**Homo sapiens DEGS1 (Sphingolipid delta(4)-desaturase DES1) [O15121] (entries 1 to 219 of 438)**

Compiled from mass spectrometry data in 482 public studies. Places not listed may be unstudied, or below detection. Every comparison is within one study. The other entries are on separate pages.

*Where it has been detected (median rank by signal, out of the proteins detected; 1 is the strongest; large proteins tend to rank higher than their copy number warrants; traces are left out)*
induced hepatocytes	#790 of 5900 (1 study)
iPSC-derived endothelial cells	#850 of 6700 (1 study)
articular chondrocytes	#1200 of 7200 (1 study)
OVSAHO cells	#1200 of 5000 (1 study)
HGEK-16 gingival keratinocytes (Homo sapiens with Aggregatibacter actinomycetemcomitans)	#1100 of 3300 (1 study)
placenta barrier model	#1700 of 7000 (1 study)
amniotic fluid cells	#1000 of 2700 (1 study)
LNCaP cells	#1600 of 6000 (7 studies, 1200 to 3100)
HGEK-16 gingival keratinocytes (Homo sapiens with Aggregatibacter aphrophilus with Aggregatibacter actinomycetemcomitans)	#1200 of 3300 (1 study)
HGEK-16 gingival keratinocytes	#1200 of 3100 (1 study)
MRC-5 cells	#1300 of 3500 (1 study)
HGEK-16 gingival keratinocytes (Homo sapiens with Aggregatibacter aphrophilus)	#1300 of 3300 (1 study)
coronary artery endothelial cells	#1600 of 4800 (1 study)
B-ALL cells	#1000 of 1800 (1 study)
skin fibroblasts	#1700 of 5100 (4 studies, 830 to 2900)
OV231 cells	#2100 of 7200 (1 study)
PEO1 cells	#2000 of 6300 (1 study)
glioblastoma stem cells	#1200 of 2500 (1 study)
bile duct	#1700 of 4600 (1 study)
umbilical vein endothelial cells	#1900 of 5600 (4 studies, 450 to 2600)
EGI-1 cells	#2000 of 5800 (1 study)
temporal artery	#1700 of 4200 (1 study)
KURAMOCHI cells	#1900 of 5100 (1 study)
organotypic epidermis	#2100 of 6700 (1 study)
dermal lymphatic endothelial cells	#1800 of 4600 (1 study)
prostate tumor orthograft (Homo sapiens with Mus musculus)	#1400 of 3000 (1 study)
HSMM-C3 cells	#1700 of 4100 (1 study)
HEK293 Flp-In cells	#2500 of 8400 (1 study)
U-87 MG cells	#2400 of 7900 (2 studies, 1200 to 3600)
skin organoid epidermis	#2300 of 7100 (1 study)
iPSC-derived astrocytes	#2300 of 6900 (3 studies, 1700 to 2900)
SK-HEP-1 cells	#1700 of 3600 (1 study)
low-grade serous ovarian cancer cells	#1600 of 3400 (1 study)
proximal tubular epithelial cells	#2200 of 6400 (1 study)
trophectoderm-like cells	#2600 of 8600 (1 study)
cancer-associated fibroblasts	#2300 of 6700 (2 studies, 1800 to 2800)
urothelial tumor cells	#1700 of 3700 (1 study)
dermal fibroblasts	#2200 of 5700 (8 studies, middle half 1300 to 2600)
CaOV3 cells	#2000 of 5000 (1 study)
JHOC-5 cells	#2400 of 6900 (2 studies, 2300 to 2500)
RCC4 cells	#2300 of 6300 (1 study)
fibroblasts	#2000 of 4700 (4 studies, 1300 to 2400)
endothelial colony forming cells	#2700 of 8300 (1 study)
blood outgrowth endothelial cells	#2700 of 8300 (1 study)
naive pluripotent stem cells	#2000 of 4300 (1 study)
skin	#2000 of 4500 (2 studies, 1900 to 2200)
breast tumor	#2100 of 4600 (1 study)
iPSC-derived myoblasts	#2300 of 5700 (1 study)
urothelial tumoroids	#1900 of 3800 (1 study)
epidermal keratinocytes	#1800 of 3400 (2 studies, 1700 to 1900)
myotubes	#2100 of 4800 (1 study)
cardiac fibroblasts	#2000 of 3900 (1 study)
T47D cells	#1900 of 3800 (3 studies, 1400 to 3700)
blood neutrophils	#1900 of 3800 (5 studies, 1500 to 3200)
3D bone model	#1800 of 3300 (1 study)
keratinocytes	#2000 of 4000 (3 studies, 1500 to 2100)
glioblastoma primary cells	#1800 of 3200 (1 study)
HMC3 cells	#2800 of 8100 (2 studies, 2800 to 2900)
A549-ACE2 cells (Homo sapiens with Severe acute respiratory syndrome-related coronavirus)	#2400 of 5700 (1 study)
prostate cancer organoids	#2700 of 7100 (1 study)
KGN cells	#2000 of 4100 (3 studies, 1700 to 2300)
cholangiocytes	#2800 of 7500 (1 study)
PANC-1 cells	#2900 of 7800 (3 studies, 2300 to 5100)
T-REx-293 cells	#2700 of 7100 (2 studies, 2000 to 3400)
BE(2)-C cells	#2400 of 5400 (2 studies, 2200 to 2500)
liver sinusoidal endothelial cells	#2700 of 6800 (1 study)
low-density neutrophils	#1800 of 3200 (1 study)
CuFi-5 cells	#2000 of 3700 (1 study)
PC-3 cells	#2700 of 6900 (7 studies, 1200 to 4400)
THP-1 macrophages	#2300 of 4900 (5 studies, 1400 to 3600)
MDA-MB-231 cells	#2300 of 4900 (13 studies, middle half 1700 to 2500)
aortic endothelial cells	#3000 of 8600 (1 study)
HEK293T cells	#2500 of 5800 (19 studies, middle half 1900 to 3100)
HFE145 cells	#1600 of 2400 (1 study)
lung microvascular endothelial cells	#2200 of 4600 (1 study)
CD4+ T cells	#2900 of 7700 (2 studies, 2600 to 3300)
granulosa cells	#2100 of 4000 (2 studies, 2000 to 2200)
jejunal enterocytes	#2600 of 6200 (1 study)
osteoblasts	#2800 of 7100 (1 study)
lung endothelial cells	#3100 of 8500 (1 study)
liver endothelial cells	#3100 of 8400 (1 study)
293T cells	#1900 of 3200 (1 study)
glioblastoma cells	#2900 of 7200 (3 studies, 1800 to 4700)
telencephalic organoids	#2600 of 5900 (1 study)
skin tumor	#2800 of 6500 (1 study)
BT-20 cells	#2200 of 4000 (1 study)
SaOS-2 cells	#2900 of 7000 (1 study)
WI-38 cells	#1800 of 2500 (1 study)
astrocytes	#2600 of 5600 (1 study)
AML cells	#2800 of 6300 (2 studies, 2300 to 3200)
iPSC-derived cardiac cells	#2900 of 6800 (1 study)
placental villi (Homo sapiens with Zika virus)	#2000 of 3200 (1 study)
IGROV1 cells	#2500 of 5200 (1 study)
SK-MEL-28 cells	#3700 of 11000 (1 study)
Expi293F cells	#2100 of 3400 (1 study)
coronary artery smooth muscle cells	#2100 of 3600 (2 studies, 2000 to 2300)
HEK293T cells (Homo sapiens with Severe acute respiratory syndrome coronavirus 2)	#2600 of 5200 (1 study)
OMM2.5 cells	#2100 of 3400 (1 study)
kidney endothelial cells	#3300 of 8500 (1 study)
MM1 cells	#2700 of 5600 (2 studies, 1800 to 3700)
hepatic stellate cells	#2900 of 6400 (1 study)
neutrophils	#2100 of 3200 (3 studies, 1800 to 3300)
Ramos cells	#3000 of 6800 (1 study)
bronchoalveolar lavage fluid	#2500 of 4600 (1 study)
cortical organoids	#2700 of 5400 (2 studies, 2400 to 3100)
HEK293 cells	#3100 of 7000 (26 studies, middle half 2500 to 3800)
A2780 cells	#2900 of 6300 (2 studies, 2400 to 3500)
liver	#2600 of 5100 (2 studies, 1600 to 3600)
cardiac endothelial cells	#3400 of 8400 (1 study)
NB4 cells	#2600 of 4900 (2 studies, 1600 to 3600)
A549-ACE2 cells	#2700 of 5400 (2 studies, 2500 to 2900)
HFF cells infected with parasites (Toxoplasma gondii with Homo sapiens)	#2400 of 4000 (1 study)
IMR-90 cells	#3300 of 7500 (1 study)
MelJuSo cells	#3100 of 6700 (1 study)
iPSC-derived cardiomyocytes	#3000 of 6400 (4 studies, 2400 to 3700)
diffuse intrinsic pontine glioma cells	#2200 of 3300 (1 study)
NCI-H2030 cells	#3100 of 6500 (2 studies, 2100 to 4000)
mesenchymal stem cells	#2700 of 4800 (2 studies, 1100 to 4200)
brain endothelial cells	#3600 of 8500 (1 study)
kidney organoids	#2500 of 4200 (1 study)
A549-ACE2 cells (Homo sapiens with Severe acute respiratory syndrome coronavirus 2)	#2800 of 5400 (2 studies, 2600 to 3100)
peripheral blood AML blasts	#2900 of 5500 (1 study)
trophoblast stem cells	#2800 of 5200 (2 studies, 2000 to 3600)
placental villi	#2200 of 3200 (1 study)
KG-1 cells	#3000 of 6000 (1 study)
astrocytes (Homo sapiens with Human immunodeficiency virus 1 with Severe acute respiratory syndrome coronavirus 2)	#2900 of 5600 (1 study)
QBI-293 cells	#3300 of 7000 (1 study)
HCC1937 cells	#2500 of 4100 (1 study)
HL-60 cells	#2900 of 5500 (2 studies, 2700 to 3200)
astrocytes (Homo sapiens with Severe acute respiratory syndrome coronavirus 2)	#2900 of 5600 (1 study)
HT-1080 cells	#2800 of 5000 (3 studies, 2200 to 4500)
iPSC-derived neurons	#3400 of 7400 (4 studies, 2100 to 4100)
DKFZ-BT66 cells	#3000 of 5700 (1 study)
THP-1 cells	#2600 of 4400 (6 studies, 1000 to 3500)
AGS cells	#2900 of 5300 (3 studies, 2500 to 3800)
RPE1 cells	#2800 of 5100 (2 studies, 2300 to 3400)
meibomian gland carcinoma cells	#2400 of 3800 (1 study)
bone marrow mesenchymal stem cells	#3000 of 5500 (2 studies, 2400 to 3500)
hepatocyte-like cells	#2300 of 3300 (1 study)
thoracic aorta	#3300 of 6800 (1 study)
SK-N-BE(2)-C cells	#2700 of 4700 (1 study)
induced pluripotent stem cells	#3500 of 7800 (12 studies, middle half 2900 to 4400)
monocyte-derived macrophages	#3100 of 5900 (3 studies, 2700 to 3600)
Calu-3 cells (Homo sapiens with Severe acute respiratory syndrome coronavirus 2)	#3100 of 5800 (2 studies, 2300 to 3900)
KYSE-270 cells	#3700 of 8300 (1 study)
pancreatic cancer cell lines	#2400 of 3500 (1 study)
ChiPS4 cells	#2500 of 3900 (1 study)
occipital artery	#2700 of 4200 (1 study)
bladder cancer cell lines	#2900 of 4900 (1 study)
SCaBER cells	#3000 of 5400 (1 study)
patient-derived glioblastoma cells	#2600 of 4100 (1 study)
cultured adipocytes	#3200 of 6000 (1 study)
Merkel cell carcinoma xenograft tumor (Homo sapiens with Mus musculus)	#4300 of 11000 (1 study)
VCaP cells	#3300 of 6300 (2 studies, 2900 to 3700)
22Rv1 cells	#3400 of 6700 (3 studies, 2900 to 4100)
NCI-H660 cells	#4100 of 9500 (1 study)
HPNE cells	#2900 of 4900 (1 study)
HCCLM3 cells	#3200 of 5800 (1 study)
HFF-1 cells	#3100 of 5400 (3 studies, 2200 to 5200)
Huh7 cells	#3800 of 8200 (5 studies, 2500 to 4600)
C-28/I2 cells	#2600 of 3800 (1 study)
OVCAR-8 cells	#3400 of 6300 (2 studies, 2600 to 4200)
LX-2 cells	#3700 of 7300 (2 studies, 3000 to 4400)
HT-29 cells	#3200 of 5600 (2 studies, 2100 to 4400)
SNU-387 cells	#3400 of 6300 (2 studies, 2900 to 4000)
NCI-H1975 cells	#3800 of 7900 (1 study)
cerebral organoids	#3700 of 7200 (4 studies, 3500 to 4500)
1321N1 cells	#4600 of 11000 (1 study)
HUVEC	#3500 of 6500 (3 studies, 920 to 3700)
SUM159PT cells	#3300 of 5500 (3 studies, 2800 to 3900)
HaCaT cells	#4000 of 8400 (1 study)
HFF-1 cells (Homo sapiens with Human betaherpesvirus 5)	#3100 of 5100 (1 study)
MOLM-13 cells	#3800 of 7600 (2 studies, 3300 to 4400)
pelvis	#3200 of 5400 (1 study)
substantia nigra	#3200 of 5200 (1 study)
OCI-AML3 cells	#3100 of 5100 (2 studies, 2400 to 3900)
NCI-H1568 cells	#3700 of 7200 (1 study)
A673 cells	#3400 of 5900 (2 studies, 3200 to 3600)
SK-N-BE(2) cells (Homo sapiens with Human alphaherpesvirus 3)	#3300 of 5600 (1 study)
Caco-2 cells	#2900 of 4200 (1 study)
MIA PaCa-2 cells	#3200 of 5200 (7 studies, 1500 to 4000)
Kasumi-1 cells	#3500 of 5900 (1 study)
Flp-In 293 cells	#4000 of 7700 (1 study)
kidney tubular epithelial cells	#4300 of 9200 (1 study)
ARPE-19 cells	#4100 of 8300 (1 study)
AC16 cells	#3600 of 6500 (2 studies, 3100 to 4200)
pancreatic cancer cells	#3800 of 7000 (2 studies, 2400 to 5200)
A549 cells	#3700 of 6500 (13 studies, middle half 3100 to 4000)
HUVEC-CS cells	#3500 of 5900 (1 study)
OCI-AML2 cells	#3600 of 6100 (1 study)
foreskin fibroblasts	#3200 of 4800 (1 study)
osteosarcoma cells	#3900 of 7100 (1 study)
peripheral blood leukemia cells	#3500 of 5600 (2 studies, 3000 to 3900)
cardiac organoids	#3300 of 5100 (2 studies, 2500 to 4000)
SET-2 cells	#3600 of 5900 (1 study)
cultured cancer cells	#4200 of 8300 (1 study)
SK-N-BE(2) cells	#3800 of 6600 (2 studies, 3700 to 3800)
KG-1a cells	#3600 of 6000 (1 study)
low-grade serous ovarian carcinoma cell lines	#3400 of 5500 (1 study)
renal proximal tubular epithelial cells	#3700 of 6400 (1 study)
PLB-985 cells	#3600 of 5900 (1 study)
SU.86.86 cells	#4100 of 7900 (1 study)
temporal cortex	#3400 of 5300 (1 study)
HCT116 cells	#4000 of 7300 (6 studies, 2300 to 5300)
head and neck squamous cell carcinoma tumor	#4500 of 9200 (1 study)
MCF10A cells	#3900 of 6800 (4 studies, 2200 to 4100)
SIG-M5 cells	#3600 of 5800 (1 study)
HFFF-TERT fibroblasts (Homo sapiens with Human betaherpesvirus 5)	#3700 of 6200 (1 study)
U2OS cells	#3800 of 6500 (2 studies, 2700 to 4900)
BLM cells	#4200 of 7700 (1 study)
fibroblasts (Homo sapiens with human cytomegalovirus)	#3800 of 6600 (1 study)
MV4-11 cells	#4100 of 7400 (3 studies, 2900 to 5700)
DU145 cells	#3700 of 6200 (2 studies, 3600 to 3900)
tonsil	#3400 of 5000 (1 study)
pericytes	#3900 of 6500 (1 study)
MM6 cells	#3700 of 5900 (1 study)
HFFF-TERT fibroblasts (Homo sapiens with human cytomegalovirus)	#4100 of 7300 (1 study)
EOL-1 cells	#3700 of 5900 (1 study)
renal proximal tubular epithelial cells (Homo sapiens with BK polyomavirus)	#3900 of 6400 (1 study)